**Hordeum vulgare T-complex protein 1 subunit eta (M0X0Z2)**

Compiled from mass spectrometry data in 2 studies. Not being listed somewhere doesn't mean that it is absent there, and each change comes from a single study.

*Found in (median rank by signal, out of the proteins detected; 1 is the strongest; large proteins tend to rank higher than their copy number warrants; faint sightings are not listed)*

- root  #290 of 1900 (1 study)
- shoot  #320 of 1800 (1 study)
- root tip  #630 of 3900 (1 study)

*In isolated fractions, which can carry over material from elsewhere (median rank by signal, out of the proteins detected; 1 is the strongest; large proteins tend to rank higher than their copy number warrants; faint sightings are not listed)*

- root tip, chromosome-depleted fraction  #300 of 4200 (1 study)
- root tip, chromosomes  #430 of 3400 (1 study)